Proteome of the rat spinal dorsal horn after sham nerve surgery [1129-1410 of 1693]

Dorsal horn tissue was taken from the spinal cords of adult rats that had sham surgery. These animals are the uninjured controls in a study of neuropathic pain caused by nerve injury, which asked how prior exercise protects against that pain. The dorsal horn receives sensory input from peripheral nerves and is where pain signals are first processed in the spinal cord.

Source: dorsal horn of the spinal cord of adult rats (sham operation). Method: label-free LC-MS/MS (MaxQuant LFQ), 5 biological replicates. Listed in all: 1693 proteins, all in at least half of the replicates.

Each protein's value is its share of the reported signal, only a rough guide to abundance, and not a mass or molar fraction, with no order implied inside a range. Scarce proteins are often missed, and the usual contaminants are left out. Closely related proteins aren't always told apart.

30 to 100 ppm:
gene,name
Abhd12,Lysophosphatidylserine lipase ABHD12
Abi1,Abl interactor 1
Abr,Active breakpoint cluster region-related protein
Acad9,"Complex I assembly factor ACAD9, mitochondrial"
Acadm,"Medium-chain specific acyl-CoA dehydrogenase, mitochondrial"
Aco1,Cytoplasmic aconitate hydratase
Acot11,Acyl-coenzyme A thioesterase 11
Acsl1,Long-chain-fatty-acid--CoA ligase 1
Actn1,Alpha-actinin-1
Adh5,Alcohol dehydrogenase class-3
Adk,Adenosine kinase
Adpgk,ADP-dependent glucokinase
Afg3l2,AFG3 like matrix AAA peptidase subunit 2
Agpat3,1-acylglycerol-3-phosphate O-acyltransferase 3
Ahcyl2,Adenosylhomocysteinase
Ahnak,AHNAK nucleoprotein
Ahnak2,
Aimp1,Aminoacyl tRNA synthetase complex-interacting multifunctional protein 1
Aip,AH receptor-interacting protein
Alad,Delta-aminolevulinic acid dehydratase
Aldh1a1/Aldh1a7,Aldehyde dehydrogenase 1A1
Aldh3a2,Aldehyde dehydrogenase family 3 member A2
Anp32e,Acidic leucine-rich nuclear phosphoprotein 32 family member E
Ap1g1,AP-1 complex subunit gamma
Arf5,ADP-ribosylation factor 5
Arhgap44,Rho GTPase-activating protein 44
Arl3,ADP-ribosylation factor-like protein 3
Aspa,Aspartoacylase
Atad1,Outer mitochondrial transmembrane helix translocase
Atg3,Ubiquitin-like-conjugating enzyme ATG3
Atl1,Atlastin-1
Atox1,Copper transport protein ATOX1
Avil,Advillin
Bag3,BAG family molecular chaperone regulator 3
Bcap31,
Bckdha,"2-oxoisovalerate dehydrogenase subunit alpha, mitochondrial"
Bdh1,"D-beta-hydroxybutyrate dehydrogenase, mitochondrial"
Blmh,Bleomycin hydrolase
Cacna2d2,Voltage-dependent calcium channel subunit alpha-2/delta-2
Calu,Calumenin
Camk1,Calcium/calmodulin-dependent protein kinase type 1
Camkk1,Calcium/calmodulin-dependent protein kinase kinase 1
Camkv,CaM kinase-like vesicle-associated protein
Capza1,F-actin-capping protein subunit alpha-1
Cbx3,Chromobox 3
Ccdc92,Coiled-coil domain containing 92
Cd44,CD44 antigen
Cdh2,Cadherin-2
Chordc1,Cysteine and histidine-rich domain-containing protein 1
Cit,Citron rho-interacting kinase
Clasp1,Cytoplasmic linker associated protein 1
Clec2l,C-type lectin domain family 2 member L
Cmbl,Carboxymethylenebutenolidase homolog
Cmpk2,"UMP-CMP kinase 2, mitochondrial"
Cnpy2,Canopy FGF signaling regulator 2
Comt,Catechol O-methyltransferase
Copa,Coatomer subunit alpha
Cops6,COP9 signalosome complex subunit 6
Coq9,"Ubiquinone biosynthesis protein COQ9, mitochondrial"
Coro1b,Coronin-1B
Cpm,
Cpt2,"Carnitine O-palmitoyltransferase 2, mitochondrial"
Crat,Carnitine O-acetyltransferase
Crk,Adapter molecule crk
Cttn,Src substrate cortactin
Cul3,Cullin-3
Cyfip2,Cytoplasmic FMR1-interacting protein
Dars1,"Aspartate--tRNA ligase, cytoplasmic"
Dbt,Dihydrolipoamide acetyltransferase component of pyruvate dehydrogenase complex
Ddx17,RNA helicase
Ddx39b/Ddx39a,Spliceosome RNA helicase Ddx39b
Dlg1,Disks large homolog 1
Dpp3,Dipeptidyl peptidase 3
Dtd1,D-tyrosyl-tRNA(Tyr) deacylase
Eea1,Early endosome antigen 1
Efhd2,EF-hand domain-containing protein D2
Eif2s3/Eif2s3y,"Eukaryotic translation initiation factor 2 subunit 3, X-linked"
Eif4a1,RNA helicase
Eif4b,Eukaryotic translation initiation factor 4B
Elavl1,ELAV-like protein 1
Elavl2,ELAV-like protein 2
Enah,Protein enabled homolog
Eps15l1,Epidermal growth factor receptor pathway substrate 15-like 1
Erh,Enhancer of rudimentary homolog
Erlin2,Erlin-2
Esyt1,Extended synaptotagmin-1
Etfdh,"Electron transfer flavoprotein-ubiquinone oxidoreductase, mitochondrial"
Exog,"Nuclease EXOG, mitochondrial"
Fahd1,"Oxaloacetate tautomerase FAHD1, mitochondrial"
Fau,Small ribosomal subunit protein eS30
Fdps,Farnesyl pyrophosphate synthase
Fhit,Bis(5'-adenosyl)-triphosphatase
Fkbp4,Peptidyl-prolyl cis-trans isomerase FKBP4
Fkbp8,Peptidyl-prolyl cis-trans isomerase FKBP8
Fsd1,Fibronectin type III and SPRY domain-containing protein 1
Gamt,Guanidinoacetate N-methyltransferase
Gdpd1,Lysophospholipase D GDPD1
Gfm1,"Elongation factor G, mitochondrial"
Git1,ARF GTPase-activating protein GIT1
Gnb4,Guanine nucleotide-binding protein subunit beta-4
Grn,Progranulin
Gsr,Glutathione reductase
Gyg1,Glycogenin-1
H1f2,"H1.2 linker histone, cluster member"
Habp4,Intracellular hyaluronan-binding protein 4
Hacd3,Very-long-chain (3R)-3-hydroxyacyl-CoA dehydratase
Hapln2,Hyaluronan and proteoglycan link protein 2
Hars1,"Histidine--tRNA ligase, cytoplasmic"
Hdgfl3,Hepatoma-derived growth factor-related protein 3
Hdhd2,Haloacid dehalogenase-like hydrolase domain-containing protein 2
Hdlbp,Vigilin
Hibch,"3-hydroxyisobutyryl-CoA hydrolase, mitochondrial"
Hint3,Adenosine 5'-monophosphoramidase HINT3
Hmox2,Heme oxygenase 2
Hnrnpab,Heterogeneous nuclear ribonucleoprotein A/B
Hnrnpf,Heterogeneous nuclear ribonucleoprotein F
Hnrnpm,Heterogeneous nuclear ribonucleoprotein M
Htra2,"Serine protease HTRA2, mitochondrial"
Iars1,"Isoleucine--tRNA ligase, cytoplasmic"
Kbtbd11,Kelch repeat and BTB domain containing 11
Khdrbs1,"KH domain-containing, RNA-binding, signal transduction-associated protein 1"
Khsrp,Far upstream element-binding protein 2
Klc2,Kinesin light chain
Ktn1,Kinectin 1
Kyat1,Kynurenine--oxoglutarate transaminase 1
Kyat3,Kynurenine--oxoglutarate transaminase 3
Lars1,"Leucine--tRNA ligase, cytoplasmic"
Llgl1,Lethal(2) giant larvae protein homolog 1
Lrp1,Prolow-density lipoprotein receptor-related protein 1
Lztfl1,Leucine zipper transcription factor-like protein 1
Macrod1,ADP-ribose glycohydrolase MACROD1
Macroh2a1,Core histone macro-H2A.1
Map7d1,MAP7 domain containing 1
Mapk10,Mitogen-activated protein kinase 10
Mapk8ip3,C-Jun-amino-terminal kinase-interacting protein 3
Mbnl1,Muscleblind-like splicing regulator 1
Mcee,Methylmalonyl CoA epimerase
Mgst3,Microsomal glutathione S-transferase 3
Mlf2,Myeloid leukemia factor 2
Mrpl12,Large ribosomal subunit protein bL12m
Mthfd1,"C-1-tetrahydrofolate synthase, cytoplasmic"
Mtx3,
Myef2,Myelin expression factor 2
Myo18a,Unconventional myosin-XVIIIa
Naca,Naca protein
Nampt,Nicotinamide phosphoribosyltransferase
Nap1l5,Nucleosome assembly protein 1-like 5
Nid1,Nidogen 1
Nono,Non-POU domain-containing octamer-binding protein
Nrxn3,Neurexin-3
Opalin,Opalin
Ostf1,Osteoclast-stimulating factor 1
Pa2g4,Proliferation-associated protein 2G4
Pacsin2,Protein kinase C and casein kinase substrate in neurons 2 protein
Paics,Bifunctional phosphoribosylaminoimidazole carboxylase/phosphoribosylaminoimidazole succinocarboxamide synthetase
Pak2,Serine/threonine-protein kinase PAK 2
Pals2,"Protein associated with LIN7 2, MAGUK p55 family member"
Pcca,"Propionyl-CoA carboxylase alpha chain, mitochondrial"
Pccb,"Propionyl-CoA carboxylase beta chain, mitochondrial"
Pcyox1,Prenylcysteine oxidase 1
Pdcd6,Programmed cell death protein 6
Pepd,Xaa-Pro dipeptidase
Pfas,Phosphoribosylformylglycinamidine synthase
Pfdn6,Prefoldin subunit 6
Phpt1,
Phyhip,Phytanoyl-CoA hydroxylase-interacting protein
Plcb1,"1-phosphatidylinositol 4,5-bisphosphate phosphodiesterase beta-1"
Pnpo,Pyridoxine-5'-phosphate oxidase
Pon2,Serum paraoxonase/arylesterase 2
Ppa2,inorganic diphosphatase
Ppfia3,Liprin-alpha-3
Ppme1,Protein phosphatase methylesterase 1
Ppp3cb,Serine/threonine-protein phosphatase 2B catalytic subunit beta isoform
Prkar2b,cAMP-dependent protein kinase type II-beta regulatory subunit
Prkca,Protein kinase C alpha type
Prkra,Interferon-inducible double-stranded RNA-dependent protein kinase activator A
Prpf19,Pre-mRNA-processing factor 19
Prpsap2,Phosphoribosyl pyrophosphate synthase-associated protein 2
Psip1,PC4 and SFRS1-interacting protein
Psmb3,Proteasome subunit beta type-3
Psmb7,Proteasome subunit beta type-7
Psmd2,26S proteasome non-ATPase regulatory subunit 2
Psmd6,26S proteasome non-ATPase regulatory subunit 6
Psmd7,"Proteasome 26S subunit, non-ATPase 7"
Pspc1,Paraspeckle component 1
Ptgr2,Prostaglandin reductase 2
Ptprd,
Rab11fip5,Rab11 family-interacting protein 5
Rab35,Ras-related protein Rab-35
Rabggta,Geranylgeranyl transferase type-2 subunit alpha
Rgs7,Regulator of G-protein signaling 7
Rida,2-iminobutanoate/2-iminopropanoate deaminase
Rogdi,Protein rogdi homolog
Rpl10a,Large ribosomal subunit protein uL1
Rpl18,Large ribosomal subunit protein eL18
Rpl27a,Large ribosomal subunit protein uL15
Rpl38,Large ribosomal subunit protein eL38
Rpl6,Large ribosomal subunit protein eL6
Rpl7,Large ribosomal subunit protein uL30
Rpl7a,Large ribosomal subunit protein eL8
Rpn2,Dolichyl-diphosphooligosaccharide--protein glycosyltransferase subunit 2
Rps11,Small ribosomal subunit protein uS17
Rps20,Small ribosomal subunit protein uS10
Rps21,Small ribosomal subunit protein eS21
Rps27/Rps27l,Small ribosomal subunit protein eS27
Scamp3,Secretory carrier-associated membrane protein
Scg5,Neuroendocrine protein 7B2
Setd7,Histone-lysine N-methyltransferase SETD7
Sgta,Small glutamine-rich tetratricopeptide repeat-containing protein alpha
Shmt2,Serine hydroxymethyltransferase
Sirpa,Tyrosine-protein phosphatase non-receptor type substrate 1
Sirt5,"NAD-dependent protein deacylase sirtuin-5, mitochondrial"
Slc1a4,Amino acid transporter
Slc25a20,Mitochondrial carnitine/acylcarnitine carrier protein
Slc30a3,Probable proton-coupled zinc antiporter SLC30A3
Slc7a10,Solute carrier family 7 member 10
Slc7a5,Large neutral amino acids transporter small subunit 1
Smap1,Small ArfGAP 1
Snta1,Alpha-1-syntrophin
Snx12,Sorting nexin 12
Snx2,Sorting nexin-2
Sparcl1,SPARC-like protein 1
Spr,Sepiapterin reductase
Stub1,E3 ubiquitin-protein ligase CHIP
Sugt1,Protein SGT1 homolog
Sv2b,Synaptic vesicle glycoprotein 2B
Syn3,Synapsin-3
Tagln,Transgelin
Tagln2,Transgelin-2
Tbcb,Tubulin-folding cofactor B
Tcp11l1,T-complex 11 like 1
Thop1,Thimet oligopeptidase
Tln1,Talin 1
Tmem30a,Cell cycle control protein 50A
Tmem65,RGD1563224 protein
Tmpo,"Lamina-associated polypeptide 2, isoform beta"
Tmt1a,Thiol methyltransferase 1A
Tmx1,Thioredoxin-related transmembrane protein 1
Tpm4,Tropomyosin alpha-4 chain
Tprg1l,Tumor protein p63-regulated gene 1-like protein
Traf3,TNF receptor-associated factor
Trim28,Transcription intermediary factor 1-beta
Ube2d3/Ube2d2,Ubiquitin-conjugating enzyme E2 D3
Uchl3,Ubiquitin carboxyl-terminal hydrolase isozyme L3
Vars1,Valine--tRNA ligase
Vbp1,
Vgf,Neurosecretory protein VGF
Vps26b,VPS26 retromer complex component B
Wasf3,Wiskott-Aldrich syndrome protein family member

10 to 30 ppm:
gene,name
Adap1,Centaurin beta
Adhfe1,"Hydroxyacid-oxoacid transhydrogenase, mitochondrial"
Ak2,"Adenylate kinase 2, mitochondrial"
Apool,MICOS complex subunit
Atp6ap1,V-type proton ATPase subunit S1
Ccdc136,Coiled-coil domain containing 136
Cd47,Leukocyte surface antigen CD47
Gmpr,GMP reductase 1
Gna11,Guanine nucleotide-binding protein subunit alpha-11
Grk2,Beta-adrenergic receptor kinase 1
Gspt1,G1 to S phase transition 1
Gstt3,
Iqsec1,IQ motif and SEC7 domain-containing protein 1
Iqsec3,IQ motif and SEC7 domain-containing protein 3
Kctd8,Potassium channel tetramerization domain containing 8
Kif1a,Kinesin-like protein KIF1A
Klc1,Kinesin light chain 1
Lgalsl,Galectin
Lrpap1,Alpha-2-macroglobulin receptor-associated protein
Nptx1,Neuronal pentraxin-1
Nudt3,Diphosphoinositol polyphosphate phosphohydrolase 1
Ociad1,OCIA domain-containing protein 1
Pex5l,PEX5-related protein
Ppm1h,Protein phosphatase 1H
Prodh,Proline dehydrogenase
Rgs6,Regulator of G-protein signaling 6
Rtn4ip1,
Sec14l2,SEC14-like protein 2
Serpinh1,Serpin H1
Snrpb/Snrpn,Small nuclear ribonucleoprotein-associated protein B
Sptb,Spectrin beta chain
Tdrkh,Tudor and KH domain containing
Wdr47,WD repeat domain 47